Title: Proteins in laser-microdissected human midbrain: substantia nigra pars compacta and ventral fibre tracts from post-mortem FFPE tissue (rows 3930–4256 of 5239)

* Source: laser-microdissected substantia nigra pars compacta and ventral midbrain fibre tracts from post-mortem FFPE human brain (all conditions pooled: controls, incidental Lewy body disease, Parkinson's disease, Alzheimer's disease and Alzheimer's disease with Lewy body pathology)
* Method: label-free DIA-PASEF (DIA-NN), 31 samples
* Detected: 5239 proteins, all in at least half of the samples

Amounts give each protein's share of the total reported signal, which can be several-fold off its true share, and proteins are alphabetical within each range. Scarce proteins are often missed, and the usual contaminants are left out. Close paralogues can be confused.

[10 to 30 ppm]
* AAMP
* ABHD5
* ABL2
* ABRAXAS2
* ABTB3
* ACAD11
* ACP2
* ADA
* ADCY2
* ADCY8
* ADGRL3
* ADI1
* AGO3
* AIFM3
* AKAP10
* ALPL
* ANAPC7
* ANKRD17
* ANKS1B
* AP3S2
* ARHGAP12
* ARPC1B
* ARRB2
* ARSB
* ASPHD1
* ASTN1
* ATE1
* ATP13A2
* ATPAF2
* B3GAT3
* BBS7
* BCAT2
* BCL2L2
* BGN
* BID
* BORCS7
* BRCC3
* BTBD8
* C2orf88
* C9
* CACNB1
* CAMKMT
* CAMSAP2
* CARMIL1
* CBFB
* CCDC25
* CCK
* CD14
* CD2AP
* CDH11
* CDR2L
* CLEC16A
* CLPTM1L
* CNPY4
* CNTNAP5
* COG6
* COL12A1
* COMMD4
* COPS7B
* COQ5
* CRYZL1
* CSNK1G1
* CSRP2
* CSTF2T
* CTIF
* CTSG
* CXADR
* CXorf38
* CYBB
* CYP4F11
* CYP51A1
* DDX24
* DDX46
* DEK
* DGKE
* DGKZ
* DHRS4
* DHTKD1
* DHX36
* DIP2A
* DOCK11
* DOCK7
* DPCD
* DPP8
* DPY19L3
* DUSP15
* EEFSEC
* EHHADH
* EIF2B2
* EIF3H
* ELP1
* EMC8
* ENGASE
* ENPP2
* ENTPD1
* EPB41L5
* EPS8L2
* ERLEC1
* F2
* FAM120C
* FAM234A
* FASTKD5
* FBLL1
* FBXO42
* FBXW11
* FGFR3
* FRMD4A
* FRMD5
* GAS2L1
* GBP1
* GDPGP1
* GFM2
* GFRA2
* GLDN
* GPAT4
* GPN1
* GPNMB
* GRIA3
* GRM2
* GUF1
* GYG2
* HABP4
* HEMK2
* HERC1
* HERC2
* HK2
* HLA-DRA
* HM13
* HMBS
* HNRNPUL1
* HSD17B11
* HSP90AB4P
* IFIT1
* IFT27
* IKBKB
* INPP5D
* IQSEC3
* ITFG1
* ITPR2
* JPH4
* KANK3
* KCNAB1
* KCND2
* KCND3
* KCTD17
* KCTD6
* KCTD7
* KIAA1549L
* KIAA1671
* KLHDC9
* KNDC1
* LACTB
* LBP
* LCLAT1
* LDLRAP1
* LGALS9B/LGALS9C
* LMBRD2
* LNPEP
* LRIG1
* LRRC14
* LTN1
* LXN
* LYSMD1
* MACROD1
* MACROD2
* MAGED4
* MAGI1
* MAIP1
* MAN2A2
* MAPK8IP1
* MARK4
* MBLAC1
* MEI1
* METTL13
* MOB2
* MPC1
* MPO
* MRPL1
* MRPL13
* MRPL41
* MRPL49
* MRPS24
* MRPS25
* MSH2
* MTFR1L
* MTR
* MVB12B
* NAA10
* NAA25
* NAA35
* NAGA
* NCCRP1
* NCKAP1L
* NDUFV3
* NELL2
* NKIRAS1
* NRIP2
* NRP2
* NRSN1
* NUP155
* NUP54
* OSBPL3
* OSBPL6
* PACSIN3
* PALLD
* PDE8A
* PHAF1
* PHLDA3
* PHLPP1
* PHYKPL
* PI16
* PIEZO1
* PIGU
* PIP4P2
* PIPOX
* PLD2
* PLEKHO2
* PLXNA2
* PLXNB3
* POGLUT1
* PPFIA4
* PPIP5K1
* PPIP5K2
* PPP1R3E
* PPP3CC
* PPP6R1
* PRKG1
* PRR18
* PSD3
* PSMB10
* PSME3
* PTDSS1
* PTEN
* PTPRM
* PURG
* PYCARD
* PYM1
* RAB32
* RAD50
* RAPGEF1
* RBM12
* RBM12B
* RETSAT
* RIMS2
* RNF213
* ROCK1
* RUNDC3B
* SAA2
* SAMD14
* SART3
* SCAMP5
* SEC23B
* SEC24B
* SELENOO
* SEMA4A
* SF3A2
* SGPL1
* SH3PXD2A
* SIGMAR1
* SLC15A2
* SLC1A1
* SLC1A5
* SLC39A12
* SLC39A6
* SLC41A3
* SLC4A10
* SLC4A8
* SLC5A6
* SMCHD1
* SMPD1
* SMU1
* SNF8
* SNU13
* SNX14
* SPAST
* SPG21
* SPOCK2
* SPOCK3
* SRR
* STAM2
* STAT6
* STIM1
* SUMF2
* SUPT16H
* SYNGAP1
* TARS2
* TBC1D22A
* TBC1D5
* TBC1D7
* TGFB1I1
* THBS1
* THRAP3
* TIMMDC1
* TM9SF2
* TMA7
* TMEM14C
* TMEM177
* TMEM192
* TMOD1
* TNFAIP2
* TNS2
* TOMM5
* TPCN1
* TPGS1
* TPK1
* TRAF2
* TRIP12
* TUB
* TUBGCP3
* TXLNA
* UAP1
* UBASH3B
* UBE2H
* UBE3B
* UFSP2
* USP25
* USP35
* USP46
* VWA1
* WASF2
* WASHC3
* YIF1B
* YJEFN3
* ZBTB20
* ZC3H15
* ZFR
* ZNF326